== PHOSPHO1, phosphatase, orphan 1, Equus caballus ==

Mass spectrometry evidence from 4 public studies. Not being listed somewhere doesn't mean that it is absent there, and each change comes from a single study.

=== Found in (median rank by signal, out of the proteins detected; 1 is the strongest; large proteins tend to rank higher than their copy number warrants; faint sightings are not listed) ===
- right ventricle; #640 of 4600 (1 study)
- left ventricle; #600 of 3600 (2 studies, 470 to 720)
- right atrium; #650 of 3900 (2 studies, 580 to 720)
- left atrium; #700 of 3100 (3 studies, 620 to 900)
- articular cartilage; #1100 of 3000 (1 study)